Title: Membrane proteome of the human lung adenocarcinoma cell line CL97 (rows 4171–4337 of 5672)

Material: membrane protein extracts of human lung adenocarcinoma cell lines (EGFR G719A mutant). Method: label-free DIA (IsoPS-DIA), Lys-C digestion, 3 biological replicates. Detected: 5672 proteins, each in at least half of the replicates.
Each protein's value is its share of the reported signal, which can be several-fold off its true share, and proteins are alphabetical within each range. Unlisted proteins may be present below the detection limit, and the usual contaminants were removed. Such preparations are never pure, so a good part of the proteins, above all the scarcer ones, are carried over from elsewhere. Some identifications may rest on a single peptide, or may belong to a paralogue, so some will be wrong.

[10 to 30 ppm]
symbol,description,annotated in
ABCA2,ATP-binding cassette sub-family A member 2,endosome membrane and lysosome
ABHD2,Monoacylglycerol lipase ABHD2,cell projection and cilium
ABI1,Abl interactor 1,cytoplasm and nucleus
ACSF2,"Medium-chain acyl-CoA ligase ACSF2, mitochondrial",mitochondrion
ADGRG2,Adhesion G-protein coupled receptor G2,apical cell membrane
ADGRL2,Adhesion G protein-coupled receptor L2,postsynaptic cell membrane
ALDH5A1,"Succinate-semialdehyde dehydrogenase, mitochondrial",mitochondrion
ANAPC10,Anaphase-promoting complex subunit 10,
AP1AR,AP-1 complex-associated regulatory protein,Golgi and late endosome
C4A/C4B,Complement C4-A,secreted and synapse
CDC5L,Cell division cycle 5-like protein,nucleus and cytoplasm
CDK16,Cyclin-dependent kinase 16,cytoplasm and cytoplasmic vesicle
CERS5,Ceramide synthase 5,endoplasmic reticulum
CHCHD4,Mitochondrial intermembrane space import and assembly protein 40,mitochondrion
CLDN3,Claudin-3,cell junction and tight junction
CLUH,Clustered mitochondria protein homolog,cytoplasm and cytoplasmic granule
CMC1,COX assembly mitochondrial protein homolog,mitochondrion
COG1,Conserved oligomeric Golgi complex subunit 1,Golgi
COQ3,"Ubiquinone biosynthesis O-methyltransferase, mitochondrial",mitochondrion
COQ6,"Ubiquinone biosynthesis monooxygenase COQ6, mitochondrial",mitochondrion and Golgi
COX10,"Protoheme IX farnesyltransferase, mitochondrial",mitochondrion
COX16,"Cytochrome c oxidase assembly protein COX16 homolog, mitochondrial",mitochondrion
CRTC2,CREB-regulated transcription coactivator 2,cytoplasm and nucleus
CTDSP2,Carboxy-terminal domain RNA polymerase II polypeptide A small phosphatase 2,nucleus
DCTN5,Dynactin subunit 5,cytoplasm and cytoskeleton
DDB2,DNA damage-binding protein 2,nucleus and chromosome
DDX28,Probable ATP-dependent RNA helicase DDX28,nucleus and mitochondrion
DENND3,DENN domain-containing protein 3,cytoplasm
DPY30,Protein dpy-30 homolog,nucleus and Golgi
DSC2,Desmocollin-2,cell membrane and cell junction
DVL3,Segment polarity protein dishevelled homolog DVL-3,cytoplasm
ECT2,Protein ECT2,nucleus and cytoplasm
EI24,Etoposide-induced protein 2.4 homolog,nucleus and cytoplasm
EIF4B,Eukaryotic translation initiation factor 4B,
EXOG,"Nuclease EXOG, mitochondrial",mitochondrion
FADS1,Acyl-CoA (8-3)-desaturase,endoplasmic reticulum and mitochondrion
FAM83A,Protein FAM83A,cytoplasm
FIGNL1,Fidgetin-like protein 1,nucleus and cytoplasm
FOXRED1,FAD-dependent oxidoreductase domain-containing protein 1,mitochondrion
FUCA2,Plasma alpha-L-fucosidase,secreted
GALC,Galactocerebrosidase,lysosome
GALNT16,Polypeptide N-acetylgalactosaminyltransferase 16,Golgi
GDPD1,Lysophospholipase D GDPD1,cytoplasm and membrane
GGPS1,Geranylgeranyl pyrophosphate synthase,cytoplasm and perinuclear region
GIT2,ARF GTPase-activating protein GIT2,
GK,Glycerol kinase,mitochondrion and nucleus
GORASP1,Golgi reassembly-stacking protein 1,Golgi and endoplasmic reticulum
GSDME,Gasdermin-E,cell membrane and cytoplasm
HMGCR,3-hydroxy-3-methylglutaryl-coenzyme A reductase,endoplasmic reticulum and peroxisome
HMGCS1,"Hydroxymethylglutaryl-CoA synthase, cytoplasmic",cytoplasm
IMPDH1,Inosine-5'-monophosphate dehydrogenase 1,cytoplasm and nucleus
INTS4,Integrator complex subunit 4,nucleus and cytoplasm
IQSEC2,IQ motif and SEC7 domain-containing protein 2,cytoplasm
KPNA6,Importin subunit alpha-7,
LARS2,"Leucine--tRNA ligase, mitochondrial",mitochondrion
LLGL1,Lethal(2) giant larvae protein homolog 1,early endosome membrane and Golgi
LRATD2,Protein LRATD2,
LRP12,Low-density lipoprotein receptor-related protein 12,membrane and coated pit
LTBP1,Latent-transforming growth factor beta-binding protein 1,secreted and extracellular space
LZTS2,Leucine zipper putative tumor suppressor 2,cytoplasm and cytoskeleton
MAGI1,"Membrane-associated guanylate kinase, WW and PDZ domain-containing protein 1",cell junction and tight junction
MAP2K2,Dual specificity mitogen-activated protein kinase kinase 2,cytoplasm and membrane
MAP3K4,Mitogen-activated protein kinase kinase kinase 4,cytoplasm and perinuclear region
MINPP1,Multiple inositol polyphosphate phosphatase 1,endoplasmic reticulum and secreted
MLH1,DNA mismatch repair protein Mlh1,nucleus and chromosome
MMP14,Matrix metalloproteinase-14,cell membrane and melanosome
MR1,Major histocompatibility complex class I-related protein 1,cell membrane and endoplasmic reticulum
MYORG,Myogenesis-regulating glycosidase,nucleus and endoplasmic reticulum
NAA40,N-alpha-acetyltransferase 40,cytoplasm and nucleus
NIPA1,Magnesium transporter NIPA1,cell membrane and early endosome
NMD3,60S ribosomal export protein NMD3,cytoplasm and nucleus
NOL10,Nucleolar protein 10,nucleus and nucleolus
NOLC1,Nucleolar and coiled-body phosphoprotein 1,nucleus and nucleolus
NRF1,Nuclear respiratory factor 1,nucleus
NSUN4,5-cytosine rRNA methyltransferase NSUN4,mitochondrion
NUF2,Kinetochore protein Nuf2,nucleus and chromosome
OMA1,"Metalloendopeptidase OMA1, mitochondrial",mitochondrion
OXCT1,"Succinyl-CoA:3-ketoacid coenzyme A transferase 1, mitochondrial",mitochondrion
OXSM,"3-oxoacyl-[acyl-carrier-protein] synthase, mitochondrial",mitochondrion
PANK4,4'-phosphopantetheine phosphatase,cytoplasm
PARVB,Beta-parvin,cell junction and focal adhesion
PCDHA4,Protocadherin alpha-4,cell membrane
PCF11,Pre-mRNA cleavage complex 2 protein Pcf11,nucleus
PDK3,"[Pyruvate dehydrogenase (acetyl-transferring)] kinase isozyme 3, mitochondrial",mitochondrion
PDLIM5,PDZ and LIM domain protein 5,postsynaptic density and presynapse
PDP1,"[Pyruvate dehydrogenase [acetyl-transferring]]-phosphatase 1, mitochondrial",mitochondrion
PDZD8,PDZ domain-containing protein 8,endoplasmic reticulum
PHLDB2,Pleckstrin homology-like domain family B member 2,cytoplasm and cell cortex
PHYH,"Phytanoyl-CoA dioxygenase, peroxisomal",peroxisome
PIK3CA,"Phosphatidylinositol 4,5-bisphosphate 3-kinase catalytic subunit alpha isoform",
PIP4P1,"Type 1 phosphatidylinositol 4,5-bisphosphate 4-phosphatase",late endosome membrane and lysosome
PITPNM1,Membrane-associated phosphatidylinositol transfer protein 1,cytoplasm and Golgi
PKMYT1,Membrane-associated tyrosine- and threonine-specific cdc2-inhibitory kinase,endoplasmic reticulum and Golgi
PKP4,Plakophilin-4,cell junction and desmosome
PLA2G4C,Cytosolic phospholipase A2 gamma,cell membrane and endoplasmic reticulum
PNPLA2,Patatin-like phospholipase domain-containing protein 2,lipid droplet and cell membrane
PNPO,Pyridoxine-5'-phosphate oxidase,
POLD2,DNA polymerase delta subunit 2,nucleus
PPP1R21,Protein phosphatase 1 regulatory subunit 21,early endosome
PPP6R3,Serine/threonine-protein phosphatase 6 regulatory subunit 3,cytoplasm and nucleus
PRRC1,Protein PRRC1,Golgi and cytoplasm
PSEN2,Presenilin-2,endoplasmic reticulum and Golgi
PTCD2,"Pentatricopeptide repeat-containing protein 2, mitochondrial",mitochondrion
PTPN2,Tyrosine-protein phosphatase non-receptor type 2,endoplasmic reticulum and nucleus
PUS7,Pseudouridylate synthase 7 homolog,nucleus
RAB3D,Ras-related protein Rab-3D,cell membrane
RAD23A,UV excision repair protein RAD23 homolog A,nucleus
RCL1,RNA 3'-terminal phosphate cyclase-like protein,nucleus and nucleolus
RFC1,Replication factor C subunit 1,nucleus
RHBDL2,Rhomboid-related protein 2,cell membrane
RIN3,Ras and Rab interactor 3,cytoplasm and cytoplasmic vesicle
S1PR3,Sphingosine 1-phosphate receptor 3,cell membrane
SCEL,Sciellin,cytoplasm and membrane
SDAD1,Protein SDA1 homolog,nucleus and nucleolus
SF1,Splicing factor 1,nucleus
SIDT2,SID1 transmembrane family member 2,lysosome and cell membrane
SIPA1,Signal-induced proliferation-associated protein 1,nucleus and cytoplasm
SLC1A1,Excitatory amino acid transporter 3,cell membrane and apical cell membrane
SLC25A18,Mitochondrial glutamate carrier 2,mitochondrion
SLC25A29,Mitochondrial basic amino acids transporter,mitochondrion
SLC27A1,Long-chain fatty acid transport protein 1,cell membrane and endomembrane system
SLC29A3,Equilibrative nucleoside transporter 3,lysosome and late endosome membrane
SLC45A4,Solute carrier family 45 member 4,membrane
SLCO3A1,Solute carrier organic anion transporter family member 3A1,basolateral cell membrane and apical cell membrane
SMARCA4,SWI/SNF-related matrix-associated actin-dependent regulator of chromatin subfamily A member 4,nucleus
SMARCAL1,SWI/SNF-related matrix-associated actin-dependent regulator of chromatin subfamily A-like protein 1,nucleus
SMG1,Serine/threonine-protein kinase SMG1,nucleus and cytoplasm
SNW1,SNW domain-containing protein 1,nucleus
SNX30,Sorting nexin-30,early endosome membrane
SRGAP1,SLIT-ROBO Rho GTPase-activating protein 1,
STK33,Serine/threonine-protein kinase 33,cytoplasm and cytoskeleton
SUMO1,Small ubiquitin-related modifier 1,nucleus and cytoplasm
THOC5,THO complex subunit 5,nucleus and cytoplasm
THOC7,THO complex subunit 7,cytoplasm and nucleus
TMEM250,Transmembrane protein 250,membrane and nucleus
TMEM67,Meckelin,cell membrane and endoplasmic reticulum
TMTC2,Protein O-mannosyl-transferase TMTC2,membrane and endoplasmic reticulum
TNPO3,Transportin-3,nucleus and cytoplasm
TPCN2,Two pore channel protein 2,late endosome membrane and lysosome
TPM1,Tropomyosin alpha-1 chain,cytoplasm and cytoskeleton
TRAPPC1,Trafficking protein particle complex subunit 1,Golgi and endoplasmic reticulum
TRIM32,E3 ubiquitin-protein ligase TRIM32,cytoplasm and mitochondrion
TXNDC12,Thioredoxin domain-containing protein 12,endoplasmic reticulum
UBE2O,(E3-independent) E2 ubiquitin-conjugating enzyme,cytoplasm and nucleus
UBE4B,Ubiquitin conjugation factor E4 B,cytoplasm and nucleus
UTP23,rRNA-processing protein UTP23 homolog,nucleus and nucleolus
UTP6,U3 small nucleolar RNA-associated protein 6 homolog,nucleus and nucleolus
VCPIP1,Deubiquitinating protein VCPIP1,nucleus and cytoplasm
WDR45B,WD repeat domain phosphoinositide-interacting protein 3,preautophagosomal structure and lysosome
ZC3H14,Zinc finger CCCH domain-containing protein 14,nucleus and cytoplasm
ZDHHC14,Palmitoyltransferase ZDHHC14,endoplasmic reticulum and Golgi
ZMYND8,MYND-type zinc finger-containing chromatin reader ZMYND8,nucleus and chromosome

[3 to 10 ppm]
gene name,protein name,annotated in
ANKRD50,Ankyrin repeat domain-containing protein 50,endosome
ARHGAP17,Rho GTPase-activating protein 17,membrane and cytoplasm
CDC23,Cell division cycle protein 23 homolog,
METAP2,Methionine aminopeptidase 2,cytoplasm
METTL1,tRNA (guanine-N(7)-)-methyltransferase,nucleus
NCAPD3,Condensin-2 complex subunit D3,nucleus
NRBP1,Nuclear receptor-binding protein,cytoplasm and cell cortex
ODAD3,Outer dynein arm-docking complex subunit 3,cytoplasm and cytoskeleton
PPP1R9A,Neurabin-1,cytoplasm and cytoskeleton
PTPRS,Receptor-type tyrosine-protein phosphatase S,cell membrane and cell projection
PWP1,Periodic tryptophan protein 1 homolog,nucleus and nucleolus
RAB6B,Ras-related protein Rab-6B,Golgi and endoplasmic reticulum
SPATS2,Spermatogenesis-associated serine-rich protein 2,cytoplasm
STK25,Serine/threonine-protein kinase 25,cytoplasm and Golgi
TMCC3,Transmembrane and coiled-coil domain protein 3,endoplasmic reticulum